PIP2 32:0

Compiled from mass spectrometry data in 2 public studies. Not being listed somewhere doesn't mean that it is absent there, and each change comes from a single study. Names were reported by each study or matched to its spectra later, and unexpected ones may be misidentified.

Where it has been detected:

brain (Mus musculus) [1 study]
kidney (Mus musculus) [1 study]
spleen (Mus musculus) [1 study]
stomach (Mus musculus) [1 study]
testis (Mus musculus) [1 study]
embryonic fibroblasts (Mus musculus) [1 study]
embryonic brain hemisphere (Mus musculus) [1 study]

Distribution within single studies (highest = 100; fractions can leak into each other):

Mus musculus: testis 100, stomach 39, brain 23, kidney 13, down to white adipose tissue 1

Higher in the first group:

LPIAT1 knockout vs wild type, in immortalized mouse embryonic fibroblasts: 3.2-fold (n=8)

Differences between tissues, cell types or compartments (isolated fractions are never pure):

liver vs brain, in Mus musculus: 17-fold lower (n=3)